## STIP1 (Stress induced phosphoprotein 1) in Oryctolagus cuniculus

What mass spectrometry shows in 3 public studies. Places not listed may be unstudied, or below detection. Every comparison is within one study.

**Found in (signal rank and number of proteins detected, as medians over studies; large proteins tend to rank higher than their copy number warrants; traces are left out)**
* heart left ventricle: #250 of 4300 (1 study)

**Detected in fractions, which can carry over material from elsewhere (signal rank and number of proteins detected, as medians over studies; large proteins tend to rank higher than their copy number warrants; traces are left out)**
* brain, extracellular vesicles: #110 of 1600 (1 study)
* sperm, membranes: #180 of 680 (1 study)